P21 prophage-derived major head protein (c1575), Escherichia coli

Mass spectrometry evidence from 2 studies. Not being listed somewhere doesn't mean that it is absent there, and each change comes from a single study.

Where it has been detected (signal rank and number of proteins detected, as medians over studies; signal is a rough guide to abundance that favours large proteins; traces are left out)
• biofilm (Proteus mirabilis with Escherichia coli)	rank 3500 of 5300 (1 study)

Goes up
• fur ryhB double deletion vs wild type, aerobic growth, in uropathogenic Escherichia coli CFT073 cells grown in MOPS glucose minimal medium: 3.2x (n=3)

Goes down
• aerobic vs anaerobic growth, wild type, in uropathogenic Escherichia coli CFT073 cells grown in MOPS glucose minimal medium: 1.8x (n=3)